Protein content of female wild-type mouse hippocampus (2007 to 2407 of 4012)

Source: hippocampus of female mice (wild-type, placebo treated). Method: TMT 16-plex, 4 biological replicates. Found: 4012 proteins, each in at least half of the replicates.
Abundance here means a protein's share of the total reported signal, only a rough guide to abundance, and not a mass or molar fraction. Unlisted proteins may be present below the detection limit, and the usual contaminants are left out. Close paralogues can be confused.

Ndufa11 (NADH dehydrogenase [ubiquinone] 1 alpha subcomplex subunit 11): 53 ppm; Rpl29 (Large ribosomal subunit protein eL29): 53 ppm; Ckm (Creatine kinase M-type): 53 ppm; Mtmr9 (Myotubularin-related protein 9): 53 ppm; Lama5 (Laminin subunit alpha-5): 53 ppm; Slirp (SRA stem-loop-interacting RNA-binding protein, mitochondrial): 53 ppm; Grm1 (Metabotropic glutamate receptor 1): 53 ppm; Capn5 (Calpain-5): 53 ppm; Nrdc (Nardilysin): 53 ppm; Prxl2b (Prostamide/prostaglandin F synthase): 53 ppm; Syap1 (Synapse-associated protein 1): 53 ppm; Rab30 (Ras-related protein Rab-30): 53 ppm; Asap1 (Arf-GAP with SH3 domain, ANK repeat and PH domain-containing protein 1): 53 ppm; Txndc12 (Thioredoxin domain-containing protein 12): 53 ppm; Faf2 (FAS-associated factor 2): 52 ppm; Cul4a (Cullin-4A): 52 ppm; Acan (Aggrecan core protein): 52 ppm; Hdhd3 (Haloacid dehalogenase-like hydrolase domain-containing protein 3): 52 ppm; Pdcd5 (Programmed cell death protein 5): 52 ppm; Tnks1bp1 (182 kDa tankyrase-1-binding protein): 52 ppm; Hmgcs1 (Hydroxymethylglutaryl-CoA synthase, cytoplasmic): 52 ppm; Dapk1 (Death-associated protein kinase 1): 52 ppm; Syt17 (Synaptotagmin-17): 52 ppm; Fkbp8 (Peptidyl-prolyl cis-trans isomerase FKBP8): 52 ppm; H2bc1 (Histone H2B type 1-A): 52 ppm; Slc25a10 (Mitochondrial dicarboxylate carrier): 52 ppm; Acads (Short-chain specific acyl-CoA dehydrogenase, mitochondrial): 52 ppm; Ttll12 (Tubulin--tyrosine ligase-like protein 12): 52 ppm; Fam98b (Protein FAM98B): 52 ppm.
Serpinh1 (Serpin H1): 52 ppm; Entpd2 (Ectonucleoside triphosphate diphosphohydrolase 2): 51 ppm; Cpt1c (Palmitoyl thioesterase CPT1C): 51 ppm; Rab12 (Ras-related protein Rab-12): 51 ppm; Gde1 (Glycerophosphodiester phosphodiesterase 1): 51 ppm; Scyl2 (SCY1-like protein 2): 51 ppm; Gbe1 (1,4-alpha-glucan-branching enzyme): 51 ppm; Dync1i2 (Cytoplasmic dynein 1 intermediate chain 2): 51 ppm; Tmem30a (Cell cycle control protein 50A): 51 ppm; Lamp1 (Lysosome-associated membrane glycoprotein 1): 51 ppm; Akap10 (A-kinase anchor protein 10, mitochondrial): 51 ppm; Tmem65 (Transmembrane protein 65): 51 ppm; Tamm41 (Phosphatidate cytidylyltransferase, mitochondrial): 51 ppm; Tsr2 (Pre-rRNA-processing protein TSR2 homolog): 51 ppm; Dag1 (Dystroglycan 1): 51 ppm; Bcas3 (BCAS3 microtubule associated cell migration factor): 51 ppm; Akt3 (RAC-gamma serine/threonine-protein kinase): 51 ppm; Rabl6 (Rab-like protein 6): 51 ppm; Gdpd1 (Lysophospholipase D GDPD1): 51 ppm; Prkaa2 (5'-AMP-activated protein kinase catalytic subunit alpha-2): 51 ppm; Tceal3 (Transcription elongation factor A protein-like 3): 50 ppm; Tbcd (Tubulin-specific chaperone D): 50 ppm; Osbp (Oxysterol-binding protein 1): 50 ppm; Plcl2 (Inactive phospholipase C-like protein 2): 50 ppm; Ptp4a2 (Protein tyrosine phosphatase type IVA 2): 50 ppm; Csnk1a1 (Casein kinase I isoform alpha): 50 ppm; Tomm5 (Mitochondrial import receptor subunit TOM5 homolog): 50 ppm; Fam177a1 (Protein FAM177A1): 50 ppm; Ptgr3 (Prostaglandin reductase-3): 50 ppm.
L2hgdh (L-2-hydroxyglutarate dehydrogenase, mitochondrial): 50 ppm; Sae1 (SUMO-activating enzyme subunit 1): 50 ppm; Get4 (Golgi to ER traffic protein 4 homolog): 50 ppm; Naa15 (N-alpha-acetyltransferase 15, NatA auxiliary subunit): 50 ppm; Hebp1 (Heme-binding protein 1): 50 ppm; Tomm34 (Mitochondrial import receptor subunit TOM34): 50 ppm; Rbm39 (RNA-binding protein 39): 50 ppm; Tbcb (Tubulin-folding cofactor B): 50 ppm; Ttl (Tubulin--tyrosine ligase): 50 ppm; Ctsa (Lysosomal protective protein): 50 ppm; Acsl5 (Long-chain-fatty-acid--CoA ligase 5): 50 ppm; Hras (GTPase HRas): 50 ppm; Mrps34 (Small ribosomal subunit protein mS34): 50 ppm; Map1s (Microtubule-associated protein 1S): 50 ppm; Prrt2 (Proline-rich transmembrane protein 2): 50 ppm; Wipi2 (WD repeat domain phosphoinositide-interacting protein 2): 50 ppm; Btf3 (Transcription factor BTF3): 49 ppm; Bpgm (Bisphosphoglycerate mutase): 49 ppm; Ppp2ca (Serine/threonine-protein phosphatase 2A catalytic subunit alpha isoform): 49 ppm; Rmdn1 (Regulator of microtubule dynamics protein 1): 49 ppm; Ppp1cc (Serine/threonine-protein phosphatase PP1-gamma catalytic subunit): 49 ppm; Arfip2 (Arfaptin-2): 49 ppm; Copg1 (Coatomer subunit gamma-1): 49 ppm; Nedd4l (E3 ubiquitin-protein ligase NEDD4-like): 49 ppm; Prrt1 (Proline-rich transmembrane protein 1): 49 ppm; Emd (Emerin): 49 ppm; Clcn6 (H(+)/Cl(-) exchange transporter 6): 49 ppm; Zyg11b (Protein zyg-11 homolog B): 49 ppm; Flad1 (FAD synthase): 49 ppm.
Stat1 (Signal transducer and activator of transcription 1): 49 ppm; Atl3 (Atlastin-3): 49 ppm; Rasa3 (Ras GTPase-activating protein 3): 49 ppm; Man2c1 (Alpha-mannosidase 2C1): 49 ppm; Fmnl2 (Formin-like protein 2): 49 ppm; Sart3 (Spliceosome associated factor 3, U4/U6 recycling protein): 49 ppm; Kctd6 (BTB/POZ domain-containing protein KCTD6): 49 ppm; Dnajb6 (DnaJ homolog subfamily B member 6): 48 ppm; Brsk1 (Serine/threonine-protein kinase BRSK1): 48 ppm; Slc14a1 (Urea transporter 1): 48 ppm; Snx12 (Sorting nexin-12): 48 ppm; U2af2 (Splicing factor U2AF 65 kDa subunit): 48 ppm; Arl6 (ADP-ribosylation factor-like protein 6): 48 ppm; Eif2b1 (Translation initiation factor eIF2B subunit alpha): 48 ppm; Rps26 (Small ribosomal subunit protein eS26): 48 ppm; Rpl36 (Large ribosomal subunit protein eL36): 48 ppm; Tmx3 (Protein disulfide-isomerase TMX3): 48 ppm; Snrnp70 (U1 small nuclear ribonucleoprotein 70 kDa): 48 ppm; Manf (Mesencephalic astrocyte-derived neurotrophic factor): 48 ppm; Oxsr1 (Serine/threonine-protein kinase OSR1): 48 ppm; Eif4g3 (Eukaryotic translation initiation factor 4 gamma 3): 48 ppm; Cdh13 (Cadherin-13): 47 ppm; Nectin1 (Nectin-1): 47 ppm; Klhl22 (Kelch-like protein 22): 47 ppm; Lamb2 (Laminin subunit beta-2): 47 ppm; Tomm20 (Mitochondrial import receptor subunit TOM20 homolog): 47 ppm; Acy1 (Aminoacylase-1): 47 ppm; Scamp3 (Secretory carrier-associated membrane protein 3): 47 ppm; Api5 (Apoptosis inhibitor 5): 47 ppm.
Lzic (Protein LZIC): 47 ppm; Ddx42 (ATP-dependent RNA helicase DDX42): 47 ppm; Diaph1 (Protein diaphanous homolog 1): 47 ppm; Lyrm4 (LYR motif-containing protein 4): 47 ppm; Vps33a (Vacuolar protein sorting-associated protein 33A): 47 ppm; Mark4 (MAP/microtubule affinity-regulating kinase 4): 46 ppm; Sacs (Sacsin): 46 ppm; Capn1 (Calpain-1 catalytic subunit): 46 ppm; Cmtm5 (CKLF-like MARVEL transmembrane domain-containing protein 5): 46 ppm; Tagln (Transgelin): 46 ppm; Plxnb2 (Plexin-B2): 46 ppm; Mark3 (MAP/microtubule affinity-regulating kinase 3): 46 ppm; Tanc2 (Protein TANC2): 46 ppm; Hnrnpll (Heterogeneous nuclear ribonucleoprotein L-like): 46 ppm; Ank1 (Ankyrin-1): 46 ppm; Psph (Phosphoserine phosphatase): 46 ppm; Pi4k2a (Phosphatidylinositol 4-kinase type 2-alpha): 46 ppm; Lrpap1 (Alpha-2-macroglobulin receptor-associated protein): 46 ppm; Reep1 (Receptor expression-enhancing protein 1): 46 ppm; Kit (Mast/stem cell growth factor receptor Kit): 46 ppm; Ndufv3 (NADH dehydrogenase [ubiquinone] flavoprotein 3, mitochondrial): 46 ppm; Cad (Multifunctional protein CAD): 46 ppm; Cnot1 (CCR4-NOT transcription complex subunit 1): 46 ppm; Tm9sf2 (Transmembrane 9 superfamily member 2): 46 ppm; Csad (Cysteine sulfinic acid decarboxylase): 45 ppm; Ric8a (Chaperone Ric-8A): 45 ppm; Lman1 (Protein ERGIC-53): 45 ppm; Homer3 (Homer protein homolog 3): 45 ppm; Agfg2 (Arf-GAP domain and FG repeat-containing protein 2): 45 ppm.
Shroom2 (Protein Shroom2): 45 ppm; Cbx5 (Chromobox protein homolog 5): 45 ppm; Srp68 (Signal recognition particle subunit SRP68): 45 ppm; Nhlrc2 (NHL repeat-containing protein 2): 45 ppm; Pdap1 (28 kDa heat- and acid-stable phosphoprotein): 45 ppm; Tubg1 (Tubulin gamma-1 chain): 45 ppm; Plcd1 (1-phosphatidylinositol 4,5-bisphosphate phosphodiesterase delta-1): 45 ppm; Svip (Small VCP/p97-interacting protein): 45 ppm; Prkcsh (Glucosidase 2 subunit beta): 45 ppm; Scn9a (Sodium channel protein type 9 subunit alpha): 45 ppm; Lars2 (Probable leucine--tRNA ligase, mitochondrial): 45 ppm; Luc7l2 (Putative RNA-binding protein Luc7-like 2): 44 ppm; Ccdc177 (Coiled-coil domain-containing protein 177): 44 ppm; Plxnc1 (Plexin-C1): 44 ppm; Snx30 (Sorting nexin-30): 44 ppm; Anp32e (Acidic leucine-rich nuclear phosphoprotein 32 family member E): 44 ppm; Abcf2 (ATP-binding cassette sub-family F member 2): 44 ppm; Slc17a6 (Vesicular glutamate transporter 2): 44 ppm; Tra2a (Transformer-2 protein homolog alpha): 44 ppm; Eps15 (Epidermal growth factor receptor substrate 15): 44 ppm; Map7d1 (MAP7 domain-containing protein 1): 44 ppm; Slc7a8 (Large neutral amino acids transporter small subunit 2): 44 ppm; Fbxo7 (F-box only protein 7): 44 ppm; Anxa2 (Annexin A2): 44 ppm; Mms19 (MMS19 nucleotide excision repair protein homolog): 43 ppm; Fkbp3 (Peptidyl-prolyl cis-trans isomerase FKBP3): 43 ppm; Arhgap23 (Rho GTPase-activating protein 23): 43 ppm; Usp11 (Ubiquitin carboxyl-terminal hydrolase 11): 43 ppm; Dhx30 (ATP-dependent RNA helicase DHX30): 43 ppm.
Ppp6c (Serine/threonine-protein phosphatase 6 catalytic subunit): 43 ppm; Pycr3 (Pyrroline-5-carboxylate reductase 3): 43 ppm; Specc1 (Cytospin-B): 43 ppm; Pisd (Phosphatidylserine decarboxylase proenzyme, mitochondrial): 43 ppm; Dazap1 (DAZ-associated protein 1): 43 ppm; Nrbp2 (Nuclear receptor-binding protein 2): 43 ppm; Wnk2 (Serine/threonine-protein kinase WNK2): 43 ppm; Ubap2l (Ubiquitin-associated protein 2-like): 43 ppm; Lnpk (Endoplasmic reticulum junction formation protein lunapark): 43 ppm; Wdr54 (WD repeat-containing protein 54): 43 ppm; Ncstn (Nicastrin): 43 ppm; Pick1 (PRKCA-binding protein): 43 ppm; Crtc1 (CREB-regulated transcription coactivator 1): 43 ppm; Abcb8 (Mitochondrial potassium channel ATP-binding subunit): 43 ppm; Usp47 (Ubiquitin carboxyl-terminal hydrolase 47): 43 ppm; Herc4 (Probable E3 ubiquitin-protein ligase HERC4): 43 ppm; Stx16 (Syntaxin-16): 43 ppm; Nmt1 (Glycylpeptide N-tetradecanoyltransferase 1): 43 ppm; Acox1 (Peroxisomal acyl-coenzyme A oxidase 1): 43 ppm; Pak2 (Serine/threonine-protein kinase PAK 2): 43 ppm; Araf (Serine/threonine-protein kinase A-Raf): 43 ppm; Snx18 (Sorting nexin-18): 42 ppm; Rabgap1 (Rab GTPase-activating protein 1): 42 ppm; Cacnb3 (Voltage-dependent L-type calcium channel subunit beta-3): 42 ppm; Bola2 (BolA-like protein 2): 42 ppm; Clvs1 (Clavesin-1): 42 ppm; Mrps27 (Small ribosomal subunit protein mS27): 42 ppm; Vps11 (Vacuolar protein sorting-associated protein 11 homolog): 42 ppm; Rab11fip2 (Rab11 family-interacting protein 2): 42 ppm.
Abcf1 (ATP-binding cassette sub-family F member 1): 42 ppm; Ranbp3 (Ran-binding protein 3): 42 ppm; Tubgcp2 (Gamma-tubulin complex component 2): 42 ppm; Cnbp (CCHC-type zinc finger nucleic acid binding protein): 42 ppm; Celf1 (CUGBP Elav-like family member 1): 42 ppm; Rptor (Regulatory-associated protein of mTOR): 41 ppm; Fnta (Protein farnesyltransferase/geranylgeranyltransferase type-1 subunit alpha): 41 ppm; Ccdc136 (Coiled-coil domain-containing protein 136): 41 ppm; Mblac2 (Acyl-coenzyme A thioesterase MBLAC2): 41 ppm; Slc25a20 (Mitochondrial carnitine/acylcarnitine carrier protein): 41 ppm; Tomm40 (Mitochondrial import receptor subunit TOM40 homolog): 41 ppm; Nlrx1 (NLR family member X1): 41 ppm; Stx7 (Syntaxin-7): 41 ppm; Oscp1 (Protein OSCP1): 41 ppm; C2cd4c (C2 calcium-dependent domain-containing protein 4C): 41 ppm; Naa10 (N-alpha-acetyltransferase 10): 41 ppm; Pam16 (Mitochondrial import inner membrane translocase subunit TIM16): 41 ppm; Gmppa (Mannose-1-phosphate guanylyltransferase regulatory subunit alpha): 41 ppm; Stxbp6 (Syntaxin-binding protein 6): 41 ppm; Eif2b5 (Translation initiation factor eIF2B subunit epsilon): 41 ppm; Rbm25 (RNA-binding protein 25): 40 ppm; Gcat (2-amino-3-ketobutyrate coenzyme A ligase, mitochondrial): 40 ppm; Vps4a (Vacuolar protein sorting-associated protein 4A): 40 ppm; Ptpn23 (Tyrosine-protein phosphatase non-receptor type 23): 40 ppm; Stum (Protein stum homolog): 40 ppm; Ptma (Prothymosin alpha): 40 ppm; Eipr1 (EARP and GARP complex-interacting protein 1): 40 ppm; Map2k7 (Dual specificity mitogen-activated protein kinase kinase 7): 40 ppm; Pdpr (Pyruvate dehydrogenase phosphatase regulatory subunit, mitochondrial): 40 ppm.
Fam136a (Protein FAM136A): 40 ppm; Mbnl2 (Muscleblind-like protein 2): 40 ppm; Tsc22d1 (TSC22 domain family protein 1): 40 ppm; Pon2 (Serum paraoxonase/arylesterase 2): 40 ppm; Srsf7 (Serine/arginine-rich splicing factor 7): 40 ppm; Rnf123 (E3 ubiquitin-protein ligase RNF123): 40 ppm; Exoc6b (Exocyst complex component 6B): 40 ppm; Dip2b (Disco-interacting protein 2 homolog B): 40 ppm; Snx32 (Sorting nexin-32): 40 ppm; Sh2b1 (SH2B adapter protein 1): 40 ppm; Smap (Small acidic protein): 40 ppm; Vps13a (Intermembrane lipid transfer protein VPS13A): 40 ppm; Kpna1 (Importin subunit alpha-5): 40 ppm; Sarm1 (NAD(+) hydrolase SARM1): 39 ppm; Gtpbp1 (GTP-binding protein 1): 39 ppm; Actl6b (Actin-like protein 6B): 39 ppm; Phkb (Phosphorylase b kinase regulatory subunit beta): 39 ppm; Fn3k (Fructosamine-3-kinase): 39 ppm; Osbpl2 (Oxysterol-binding protein-related protein 2): 39 ppm; Daam2 (Disheveled-associated activator of morphogenesis 2): 39 ppm; Mt3 (Metallothionein-3): 39 ppm; Pde4d (3',5'-cyclic-AMP phosphodiesterase 4D): 39 ppm; Dagla (Diacylglycerol lipase-alpha): 39 ppm; Ptgds (Prostaglandin-H2 D-isomerase): 39 ppm; Hdac11 (Histone deacetylase 11): 39 ppm; Denr (Density-regulated protein): 39 ppm; Frrs1l (DOMON domain-containing protein FRRS1L): 39 ppm; Psmd9 (26S proteasome non-ATPase regulatory subunit 9): 39 ppm; Sgsm1 (Small G protein signaling modulator 1): 39 ppm.
Trip12 (E3 ubiquitin-protein ligase TRIP12): 39 ppm; Thrap3 (Thyroid hormone receptor-associated protein 3): 39 ppm; Ampd3 (AMP deaminase 3): 38 ppm; Dtx3 (Probable E3 ubiquitin-protein ligase DTX3): 38 ppm; Tdrkh (Tudor and KH domain-containing protein): 38 ppm; Scg2 (Secretogranin-2): 38 ppm; Chn1 (N-chimaerin): 38 ppm; Adgrb1 (Adhesion G protein-coupled receptor B1): 38 ppm; Tomm40l (Mitochondrial import receptor subunit TOM40B): 38 ppm; Slit2 (Slit homolog 2 protein): 38 ppm; Gga3 (ADP-ribosylation factor-binding protein GGA3): 38 ppm; Acss1 (Acetyl-coenzyme A synthetase 2-like, mitochondrial): 38 ppm; Ces1c (Carboxylesterase 1C): 38 ppm; Ube2d2 (Ubiquitin-conjugating enzyme E2 D2): 38 ppm; Calu (Calumenin): 38 ppm; Zzef1 (Zinc finger ZZ-type and EF-hand domain-containing protein 1): 38 ppm; Ncln (BOS complex subunit NCLN): 38 ppm; Ncbp1 (Nuclear cap-binding protein subunit 1): 38 ppm; Kif3b (Kinesin-like protein KIF3B): 38 ppm; Nrn1 (Neuritin): 38 ppm; Sh3gl3 (Endophilin-A3): 38 ppm; Slc4a1 (Band 3 anion transport protein): 38 ppm; App (Amyloid-beta precursor protein): 38 ppm; Nova1 (RNA-binding protein Nova-1): 38 ppm; Carmil2 (Capping protein, Arp2/3 and myosin-I linker protein 2): 38 ppm; Crat (Carnitine O-acetyltransferase): 37 ppm; Bcl2l13 (Bcl-2-like protein 13): 37 ppm; Ca4 (Carbonic anhydrase 4): 37 ppm; Elfn2 (Protein phosphatase 1 regulatory subunit 29): 37 ppm.
Lnpep (Leucyl-cystinyl aminopeptidase): 37 ppm; Hcn1 (Potassium/sodium hyperpolarization-activated cyclic nucleotide-gated channel 1): 37 ppm; Hid1 (Protein HID1): 37 ppm; Nrbp1 (Nuclear receptor-binding protein): 37 ppm; Atpaf1 (ATP synthase mitochondrial F1 complex assembly factor 1): 37 ppm; Ppp1r12a (Protein phosphatase 1 regulatory subunit 12A): 37 ppm; Cuta (Protein CutA): 37 ppm; Ppp1r13b (Apoptosis-stimulating of p53 protein 1): 37 ppm; Pbdc1 (Protein PBDC1): 37 ppm; S100a6 (Protein S100-A6): 37 ppm; Sorbs1 (Sorbin and SH3 domain-containing protein 1): 37 ppm; Lss (Lanosterol synthase): 37 ppm; Rpl37 (Large ribosomal subunit protein eL37): 37 ppm; Eif3j2 (Eukaryotic translation initiation factor 3 subunit J-B): 37 ppm; Plppr4 (Phospholipid phosphatase-related protein type 4): 37 ppm; Rab24 (Ras-related protein Rab-24): 36 ppm; Tomm22 (Mitochondrial import receptor subunit TOM22 homolog): 36 ppm; Atg2b (Autophagy-related protein 2 homolog B): 36 ppm; Trim9 (E3 ubiquitin-protein ligase TRIM9): 36 ppm; Cdk14 (Cyclin-dependent kinase 14): 36 ppm; Rap1gap2 (Rap1 GTPase-activating protein 2): 36 ppm; C1ql3 (Complement C1q-like protein 3): 36 ppm; Exoc6 (Exocyst complex component 6): 36 ppm; Psme3 (Proteasome activator complex subunit 3): 36 ppm; Tecpr1 (Tectonin beta-propeller repeat-containing protein 1): 36 ppm; Letmd1 (LETM1 domain-containing protein 1): 36 ppm; Igkc (Immunoglobulin kappa constant): 36 ppm; Elmod1 (ELMO domain-containing protein 1): 36 ppm; Kcnj10 (ATP-sensitive inward rectifier potassium channel 10): 36 ppm.
Ccdc47 (PAT complex subunit CCDC47): 36 ppm; Tbrg4 (FAST kinase domain-containing protein 4): 36 ppm; Nudcd1 (NudC domain-containing protein 1): 36 ppm; Mrpl37 (Large ribosomal subunit protein mL37): 36 ppm; Ppp6r2 (Serine/threonine-protein phosphatase 6 regulatory subunit 2): 36 ppm; Slc38a3 (Sodium-coupled neutral amino acid transporter 3): 36 ppm; Mtmr2 (Phosphatidylinositol-3,5-bisphosphate 3-phosphatase MTMR2): 35 ppm; Gjb6 (Gap junction beta-6 protein): 35 ppm; Klc2 (Kinesin light chain 2): 35 ppm; Polr2b (DNA-directed RNA polymerase II subunit RPB2): 35 ppm; Vamp7 (Vesicle-associated membrane protein 7): 35 ppm; Camsap3 (Calmodulin-regulated spectrin-associated protein 3): 35 ppm; Sirt5 (NAD-dependent protein deacylase sirtuin-5, mitochondrial): 35 ppm; Dtna (Dystrobrevin alpha): 35 ppm; Bri3bp (BRI3-binding protein): 35 ppm; Stambpl1 (AMSH-like protease): 35 ppm; Serpina3n (Serine protease inhibitor A3N): 35 ppm; Selenow (Selenoprotein W): 35 ppm; Ap3b1 (AP-3 complex subunit beta-1): 35 ppm; Fam171b (Protein FAM171B): 35 ppm; Taok1 (Serine/threonine-protein kinase TAO1): 35 ppm; Fbll1 (RNA 2'-O-methyltransferase FBLL1): 35 ppm; Inpp5f (Phosphatidylinositide phosphatase SAC2): 35 ppm; Jup (Junction plakoglobin): 35 ppm; Pithd1 (PITH domain-containing protein 1): 35 ppm; Cmbl (Carboxymethylenebutenolidase homolog): 35 ppm; Mvk (Mevalonate kinase): 35 ppm; Synrg (Synergin gamma): 35 ppm; Mtfp1 (Mitochondrial fission process protein 1): 35 ppm.
Brcc3 (Lys-63-specific deubiquitinase BRCC36): 35 ppm; Cygb (Cytoglobin): 35 ppm; Btf3l4 (Transcription factor BTF3 homolog 4): 35 ppm; Ddah2 (Putative hydrolase DDAH2): 35 ppm; Vwa8 (von Willebrand factor A domain-containing protein 8): 35 ppm; Rps5 (Small ribosomal subunit protein uS7): 35 ppm; Coasy (Bifunctional coenzyme A synthase): 35 ppm; Ccdc22 (Coiled-coil domain-containing protein 22): 35 ppm; Gclm (Glutamate--cysteine ligase regulatory subunit): 35 ppm; Nwd2 (NACHT and WD repeat domain-containing protein 2): 35 ppm; Rapgefl1 (Rap guanine nucleotide exchange factor-like 1): 34 ppm; Zer1 (Protein zer-1 homolog): 34 ppm; Slc6a7 (Sodium-dependent proline transporter): 34 ppm; Birc6 (Dual E2 ubiquitin-conjugating enzyme/E3 ubiquitin-protein ligase BIRC6): 34 ppm; Gng4 (Guanine nucleotide-binding protein G(I)/G(S)/G(O) subunit gamma-4): 34 ppm; Ajm1 (Apical junction component 1 homolog): 34 ppm; Sos1 (Son of sevenless homolog 1): 34 ppm; Eci2 (Enoyl-CoA delta isomerase 2): 34 ppm; Lrrc8c (Volume-regulated anion channel subunit LRRC8C): 34 ppm; Hypk (Huntingtin-interacting protein K): 34 ppm; Apeh (Acylamino-acid-releasing enzyme): 34 ppm; Abcf3 (ATP-binding cassette sub-family F member 3): 34 ppm; Ndufaf1 (Complex I intermediate-associated protein 30, mitochondrial): 34 ppm; Cops8 (COP9 signalosome complex subunit 8): 34 ppm; Nrp1 (Neuropilin-1): 34 ppm; Acbd6 (Acyl-CoA-binding domain-containing protein 6): 34 ppm; Reep5 (Receptor expression-enhancing protein 5): 34 ppm; Iqsec3 (IQ motif and SEC7 domain-containing protein 3): 34 ppm; Serpinc1 (Antithrombin-III): 34 ppm.
Tars3 (Threonine--tRNA ligase 2, cytoplasmic): 34 ppm; Armc8 (Armadillo repeat-containing protein 8): 34 ppm; Alyref (THO complex subunit 4): 34 ppm; Adcy5 (Adenylate cyclase type 5): 34 ppm; Erlec1 (Endoplasmic reticulum lectin 1): 34 ppm; Mcam (Cell surface glycoprotein MUC18): 34 ppm; Dctn6 (Dynactin subunit 6): 34 ppm; Dnaja3 (DnaJ homolog subfamily A member 3, mitochondrial): 34 ppm; Tial1 (Nucleolysin TIAR): 33 ppm; Pgap1 (GPI inositol-deacylase): 33 ppm; Rnmt (mRNA cap guanine-N(7) methyltransferase): 33 ppm; Sf3a3 (Splicing factor 3A subunit 3): 33 ppm; Itgam (Integrin alpha-M): 33 ppm; Tpmt (Thiopurine S-methyltransferase): 33 ppm; Acta2 (Actin, aortic smooth muscle): 33 ppm; Ftl1 (Ferritin light chain 1): 33 ppm; Pde6d (Retinal rod rhodopsin-sensitive cGMP 3',5'-cyclic phosphodiesterase subunit delta): 33 ppm; Impdh2 (Inosine-5'-monophosphate dehydrogenase 2): 33 ppm; Nudt16l1 (Tudor-interacting repair regulator protein): 33 ppm; Gys1 (Glycogen [starch] synthase, muscle): 33 ppm; Ssr4 (Translocon-associated protein subunit delta): 33 ppm; Syt5 (Synaptotagmin-5): 33 ppm; Cmpk2 (UMP-CMP kinase 2, mitochondrial): 33 ppm; Gcsh (Glycine cleavage system H protein, mitochondrial): 33 ppm.